Mus musculus Oc90 Otoconin-90

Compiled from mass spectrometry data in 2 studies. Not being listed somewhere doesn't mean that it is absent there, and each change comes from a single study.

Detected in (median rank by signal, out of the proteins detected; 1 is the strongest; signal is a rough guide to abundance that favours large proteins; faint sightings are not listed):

* cochlea — rank 460 of 1500 (1 study)
* embryo head — rank 4600 of 7400 (1 study)

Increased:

* neonatal vs normal-hearing adult — cochleae of male BALB/c mice vs cochleae of adult male BALB/c mice — quantified only in Neonate (n=3)